**Zea mays NBP Nucleic acid-binding protein**

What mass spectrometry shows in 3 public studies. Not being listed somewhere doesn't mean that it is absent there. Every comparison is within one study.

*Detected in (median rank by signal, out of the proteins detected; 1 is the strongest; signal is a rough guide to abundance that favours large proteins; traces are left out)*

leaf	#140 of 1400 (2 studies, 97 to 190)
root	#2800 of 5200 (1 study)

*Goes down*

PEG osmotic stress vs control in sensitive line [leaves of popcorn maize seedlings of the osmotic-sensitive inbred line 1877-3]: 4.1-fold (n=3)
drought (40% field capacity) vs ambient moisture (80% field capacity), both with autoclaved inoculum [roots of greenhouse-grown maize plants inoculated with Andropogon virginicus soil rhizobiota]: 1.7-fold (n=3)